YIPF3 – Protein YIPF3 in Homo sapiens (entries 1 to 216 of 432)

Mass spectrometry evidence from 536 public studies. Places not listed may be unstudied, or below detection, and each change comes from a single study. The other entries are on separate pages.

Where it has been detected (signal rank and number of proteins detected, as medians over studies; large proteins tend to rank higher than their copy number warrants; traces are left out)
• urine — rank 40 of 900 (11 studies, middle half 22 to 44)
• IMR-90 cells — rank 1200 of 7500 (1 study)
• bile duct — rank 930 of 4600 (1 study)
• MUTZ-3 cells — rank 990 of 4200 (1 study)
• MelJuSo cells — rank 1400 of 6700 (1 study)
• metastatic pancreatic ductal adenocarcinoma tumor — rank 1500 of 7000 (1 study)
• patient-derived tumoroids — rank 1600 of 6600 (1 study)
• colon goblet cells — rank 1700 of 6800 (1 study)
• CD4+ CAR-T cells — rank 1500 of 5100 (1 study)
• HCC1937 cells — rank 1400 of 4100 (1 study)
• CaOV3 cells — rank 1600 of 5000 (1 study)
• A375R cells — rank 1700 of 5600 (1 study)
• jejunal enteroids — rank 1900 of 6700 (1 study)
• jejunal enterocytes — rank 1900 of 6200 (1 study)
• colorectal cancer organoids — rank 1900 of 6200 (1 study)
• iPSC-derived endothelial cells — rank 2000 of 6700 (1 study)
• keratinocytes — rank 1600 of 3700 (2 studies, 1200 to 1900)
• AsPC-1 cells — rank 2100 of 6700 (1 study)
• articular chondrocytes — rank 2200 of 7200 (1 study)
• skin fibroblasts — rank 2000 of 5700 (3 studies, 1900 to 3100)
• OE19 cells — rank 1500 of 3200 (1 study)
• SK-MEL-2 cells — rank 2200 of 6600 (1 study)
• 1321N1 cells — rank 2800 of 11000 (1 study)
• colorectal tumor — rank 2700 of 10000 (1 study)
• induced hepatocytes — rank 2100 of 5900 (1 study)
• CD8+ CAR-T cells — rank 2200 of 6400 (1 study)
• intestinal organoid monolayers (Homo sapiens with microbial community) — rank 2200 of 6300 (1 study)
• hepatic stellate cells — rank 2200 of 6400 (1 study)
• bone marrow mesenchymal progenitor cells — rank 1600 of 3500 (1 study)
• D283 Med cells — rank 2800 of 9600 (1 study)
• coronary artery endothelial cells — rank 2000 of 4800 (1 study)
• HepG2 cells — rank 2500 of 7000 (16 studies, middle half 2200 to 3300)
• LN-229 cells — rank 1300 of 2000 (2 studies, 620 to 2000)
• endothelial colony forming cells — rank 2700 of 8300 (1 study)
• A673 cells — rank 2400 of 6300 (1 study)
• SW1463 cells — rank 2800 of 8600 (1 study)
• Calu-3 cells — rank 2600 of 7400 (2 studies, 2000 to 3300)
• NIH:OVCAR-3 cells — rank 2100 of 4900 (1 study)
• hepatocyte-like cells — rank 1700 of 3300 (1 study)
• adipose-derived stem cells — rank 1700 of 3100 (1 study)
• SCC-25 cells — rank 1800 of 3300 (1 study)
• EBC-1 cells — rank 2600 of 7100 (1 study)
• BT-20 cells — rank 2400 of 6000 (2 studies, 1500 to 3300)
• pancreas — rank 2300 of 5500 (2 studies, 830 to 3900)
• OVSAHO cells — rank 2300 of 5000 (1 study)
• MEL202 R625G-DEG cells — rank 2800 of 7900 (1 study)
• osteoblasts — rank 2700 of 7100 (1 study)
• dermal fibroblasts — rank 2400 of 5300 (6 studies, 1300 to 3600)
• MCF-7 cells — rank 2600 of 6500 (18 studies, middle half 2200 to 3600)
• cholangiocytes — rank 2800 of 7500 (1 study)
• A431 cells — rank 2900 of 7900 (3 studies, 2800 to 5000)
• hepatic progenitor cells — rank 1900 of 3400 (1 study)
• organotypic epidermis — rank 2700 of 6700 (1 study)
• SK-MEL-28 cells — rank 2700 of 7000 (2 studies, 1600 to 3900)
• HT-1080 cells — rank 3000 of 8500 (2 studies, 2900 to 3200)
• Hs 578T cells — rank 2500 of 5800 (1 study)
• low-grade serous ovarian cancer cells — rank 1900 of 3400 (1 study)
• ES-2 cells — rank 2300 of 4800 (1 study)
• trophectoderm stem cells — rank 1800 of 3000 (1 study)
• LM2 cells — rank 2900 of 7400 (1 study)
• fibroblasts (Homo sapiens with Murine respirovirus) — rank 2900 of 7300 (1 study)
• SU.86.86 cells — rank 3000 of 7900 (1 study)
• LNCaP cells — rank 2400 of 5000 (4 studies, 1800 to 2600)
• blastocyst — rank 2600 of 5800 (1 study)
• 22Rv1 cells — rank 2700 of 6300 (2 studies)
• blood outgrowth endothelial cells — rank 3100 of 8300 (1 study)
• A549 cells (Homo sapiens with Influenza A virus) — rank 3200 of 8800 (2 studies, 2600 to 3800)
• bone marrow mesenchymal stem cells — rank 2900 of 7100 (1 study)
• prostate cancer cells — rank 3100 of 8400 (2 studies, 2600 to 3700)
• 3D bone model — rank 2000 of 3300 (1 study)
• MDA-MB-415 cells — rank 2200 of 4000 (1 study)
• fibroblasts — rank 2400 of 4700 (5 studies, 1500 to 2900)
• gastric cancer cell lines — rank 3000 of 7500 (1 study)
• T-REx-293 cells — rank 3300 of 8900 (1 study)
• lung adenocarcinoma cells — rank 3000 of 7100 (2 studies, 2200 to 3700)
• olfactory neuroepithelial cells — rank 1900 of 2900 (1 study)
• exocrine pancreas — rank 2700 of 5800 (2 studies, 2300 to 3000)
• NCI-H2030 cells — rank 2600 of 5600 (2 studies, 2200 to 3100)
• monocyte-derived macrophages — rank 2700 of 5800 (4 studies, 790 to 3500)
• aortic smooth muscle cells — rank 2600 of 5300 (1 study)
• HT-29 cells — rank 3300 of 8300 (4 studies, 1500 to 4300)
• SNU-C5 cells (Homo sapiens with Escherichia coli) — rank 3400 of 9100 (1 study)
• KM12C cells — rank 3000 of 6800 (1 study)
• PC-3 cells — rank 3000 of 6900 (7 studies, 1800 to 3800)
• RD cells — rank 3200 of 7700 (2 studies, 2600 to 3800)
• KURAMOCHI cells — rank 2600 of 5100 (1 study)
• HSC-6 cells — rank 2100 of 3200 (1 study)
• liver endothelial cells — rank 3300 of 8400 (1 study)
• AC16 cells — rank 2900 of 6500 (2 studies, 2600 to 3200)
• SW480 cells — rank 3200 of 7900 (5 studies, 2500 to 4900)
• IGROV1 cells — rank 2600 of 5200 (1 study)
• LX-2 cells — rank 3100 of 7300 (2 studies, 1700 to 4500)
• Caco-2 cells — rank 2600 of 5000 (2 studies, 1400 to 3700)
• primary hepatocytes — rank 2700 of 5400 (2 studies, 2600 to 2800)
• HAP1 cells — rank 3100 of 7100 (5 studies, 1700 to 3700)
• DLD-1 cells — rank 3000 of 6800 (4 studies, 2300 to 3800)
• RPMI-8226 cells — rank 2900 of 6200 (2 studies, 2400 to 3300)
• NCI-H660 cells — rank 3600 of 9500 (1 study)
• Huh7 cells (Homo sapiens with Severe acute respiratory syndrome coronavirus 2) — rank 3200 of 7600 (1 study)
• AGS cells — rank 2700 of 5300 (3 studies, 2400 to 4300)
• valve interstitial cells — rank 3200 of 7600 (1 study)
• T47D cells — rank 2800 of 5600 (5 studies, 1600 to 3200)
• SNU-C5 cells — rank 3300 of 8000 (1 study)
• TT cells — rank 3400 of 8100 (1 study)
• THP-1 cells — rank 2900 of 6100 (6 studies, 2000 to 4300)
• CuFi-5 cells — rank 2300 of 3700 (1 study)
• bone marrow plasma cells — rank 2900 of 5900 (1 study)
• SK-OV-3 cells — rank 2600 of 4900 (1 study)
• hepatocytes — rank 2600 of 4800 (4 studies, 2400 to 3100)
• AMO-1 cells — rank 2700 of 5300 (1 study)
• bone marrow mesenchymal stromal cells — rank 2600 of 4800 (2 studies, 1800 to 3400)
• colon organoids — rank 3200 of 7500 (1 study)
• aortic endothelial cells — rank 3500 of 8600 (1 study)
• iPSC-derived cardioids — rank 2500 of 4600 (1 study)
• diffuse intrinsic pontine glioma cells — rank 2300 of 3800 (1 study)
• RH36 cells — rank 2500 of 4300 (1 study)
• 293T cells — rank 3300 of 7600 (1 study)
• KM12SM cells — rank 3100 of 6700 (1 study)
• cultured cancer cells — rank 3500 of 8300 (1 study)
• skin-derived mast cells — rank 2400 of 4100 (1 study)
• 293T cells (Homo sapiens with Severe acute respiratory syndrome coronavirus 2) — rank 3300 of 7600 (1 study)
• HLE-B3 cells — rank 2600 of 4600 (1 study)
• Panc-1 cells — rank 3100 of 6600 (5 studies, 2200 to 5200)
• CD4+ T cells — rank 3400 of 7700 (2 studies, 1400 to 5400)
• SK-BR-3 cells — rank 2900 of 5700 (2 studies, 2400 to 3300)
• MFM223 and MDA-MB-231 cells — rank 3200 of 6900 (1 study)
• urothelial tumor cells — rank 2400 of 3700 (1 study)
• U2OS cells — rank 3200 of 6700 (9 studies, middle half 2900 to 4000)
• JHOC-5 cells — rank 3200 of 6900 (2 studies, 2900 to 3500)
• HUVEC — rank 3300 of 7500 (4 studies, 2200 to 3800)
• MDA-MB-231 cells — rank 2800 of 5100 (19 studies, middle half 1900 to 3100)
• cardiac fibroblasts — rank 2400 of 3900 (1 study)
• COR-L24 cells — rank 3600 of 8500 (1 study)
• iPSC-derived macrophages — rank 3300 of 7200 (2 studies, 2900 to 3700)
• OMM2.3 cells — rank 2200 of 3300 (1 study)
• mature monocyte-derived dendritic cells (Homo sapiens with human herpesvirus 1) — rank 2400 of 3800 (1 study)
• HSMM-C3 cells — rank 2500 of 4100 (1 study)
• liver sinusoidal endothelial cells — rank 3300 of 6800 (1 study)
• placenta barrier model — rank 3300 of 7000 (1 study)
• kidney endothelial cells — rank 3600 of 8500 (1 study)
• brain endothelial cells — rank 3600 of 8500 (1 study)
• BE(2)-C cells — rank 3400 of 7400 (1 study)
• pancreatic islets — rank 3300 of 6900 (1 study)
• gingival fibroblasts (Homo sapiens with Human alphaherpesvirus 1) — rank 2900 of 5200 (1 study)
• Ramos cells — rank 3000 of 5500 (4 studies, 2500 to 3800)
• BLM cells — rank 3500 of 7700 (1 study)
• OE33 cells — rank 2900 of 5500 (1 study)
• lung endothelial cells — rank 3700 of 8500 (1 study)
• C3A cells — rank 2300 of 3400 (1 study)
• umbilical vein endothelial cells — rank 3200 of 6200 (2 studies, 2700 to 3700)
• KYSE-270 cells — rank 3700 of 8300 (1 study)
• BT-549 cells — rank 3100 of 5900 (2 studies)
• proximal tubular epithelial cells — rank 3200 of 6400 (1 study)
• MD55A3 cells — rank 3600 of 7700 (1 study)
• jejunal mucosa — rank 3300 of 6400 (1 study)
• transplanted colon organoids — rank 3300 of 6700 (1 study)
• HPNE cells — rank 2900 of 4900 (1 study)
• SH-SY5Y cells — rank 3500 of 7500 (7 studies, 2700 to 4300)
• LPS141 cells — rank 3700 of 8200 (1 study)
• U-87 MG cells — rank 3600 of 7900 (2 studies, 3100 to 4200)
• MDA-MB-231-LM2 cells — rank 3100 of 5600 (1 study)
• peripheral blood AML blasts — rank 3100 of 5500 (1 study)
• GP2d cells — rank 3300 of 6200 (1 study)
• skin organoid epidermis — rank 3500 of 7100 (1 study)
• Ewing sarcoma cells — rank 3500 of 7300 (1 study)
• osteosarcoma cells — rank 3500 of 7100 (1 study)
• Calu-3 cells (Homo sapiens with Severe acute respiratory syndrome coronavirus 2) — rank 3600 of 7400 (3 studies, 2100 to 4500)
• liver metastasis — rank 3500 of 7000 (1 study)
• iPSC-derived astrocytes — rank 3400 of 6800 (4 studies, 2200 to 4700)
• OVCAR-3 cells — rank 3900 of 8700 (2 studies, 3300 to 4500)
• tumor pericytes — rank 3100 of 5600 (1 study)
• prostate cancer organoids — rank 3500 of 7100 (1 study)
• cardiac endothelial cells — rank 3900 of 8400 (1 study)
• Huh7 cells (Homo sapiens with SARS coronavirus) — rank 3400 of 6500 (1 study)
• giant cell tumor of bone cells — rank 3500 of 7000 (1 study)
• K562 cells — rank 3500 of 7000 (13 studies, middle half 3100 to 3900)
• HCT116 cells — rank 3500 of 6700 (15 studies, middle half 3100 to 4000)
• mammary xenograft tumor (Homo sapiens with Mus musculus) — rank 3800 of 8100 (1 study)
• Huh7 cells — rank 3700 of 7500 (8 studies, middle half 3000 to 4200)
• THP-1 macrophages — rank 3200 of 5500 (5 studies, 2400 to 4300)
• embryonic stem cells — rank 3600 of 7200 (3 studies, 3400 to 4700)
• Jurkat cells — rank 3700 of 7500 (5 studies, 3300 to 5900)
• kidney tubular epithelial cells — rank 4100 of 9200 (1 study)
• iPSC-derived midbrain dopaminergic neurons — rank 3500 of 6800 (2 studies, 3300 to 3800)
• mesenchymal stem cells — rank 3000 of 4800 (2 studies, 1500 to 4400)
• retinal pigment epithelium — rank 3600 of 7100 (1 study)
• SK-MEL-147 cells — rank 3800 of 8000 (1 study)
• Caco-2 cells (Homo sapiens with Severe acute respiratory syndrome coronavirus 2) — rank 3700 of 7400 (1 study)
• cultured breast cell line — rank 3600 of 6900 (1 study)
• MDA-MB-468 cells — rank 3500 of 6700 (3 studies, 3000 to 4300)
• liver — rank 3100 of 5200 (8 studies, middle half 2600 to 3900)
• monocytes — rank 2700 of 3900 (1 study)
• iPSC-derived cardiomyocytes — rank 3500 of 6400 (4 studies, 2100 to 3600)
• iPSC-derived neurons — rank 3600 of 6900 (3 studies, 1800 to 4200)
• bladder cancer cell lines — rank 3000 of 4900 (1 study)
• A2780 cells — rank 3500 of 6300 (2 studies, 2400 to 4500)
• LGG275 astrocytoma cells — rank 3200 of 5300 (1 study)
• hTERT RPE-1 cells — rank 3900 of 7800 (2 studies, 2800 to 4900)
• A549 cells (Homo sapiens with Human adenovirus C serotype 5) — rank 3300 of 5600 (1 study)
• LS174T cells — rank 3400 of 6000 (1 study)
• HFFF-TERT fibroblasts (Homo sapiens with Human betaherpesvirus 5) — rank 3700 of 7000 (2 studies, 2700 to 4700)
• HFF-1 cells (Homo sapiens with Human betaherpesvirus 5) — rank 3200 of 5100 (1 study)
• BJ-5ta cells — rank 3600 of 6400 (1 study)
• BT-474 cells — rank 3400 of 5800 (4 studies, 2200 to 4000)
• OV231 cells — rank 3800 of 7200 (1 study)
• iPSC-derived dopaminergic neurons — rank 4200 of 8800 (1 study)
• MCF10A cells — rank 3800 of 7200 (5 studies, 3100 to 5000)
• HepAD38 cells — rank 3000 of 4400 (1 study)
• ARPE-19 cells — rank 3600 of 6600 (2 studies, 2100 to 5200)
• trophectoderm-like cells — rank 4200 of 8600 (1 study)
• Flp-In 293 cells — rank 3900 of 7700 (1 study)
• A375 cells — rank 3500 of 6100 (9 studies, middle half 3400 to 3800)
• MV4-11 cells — rank 3900 of 7400 (3 studies, 3400 to 4500)
• K029A cells — rank 3700 of 6600 (1 study)
• HCT-15 cells — rank 3500 of 5900 (2 studies, 2800 to 4100)
• lymphoma cell lines — rank 4300 of 9100 (1 study)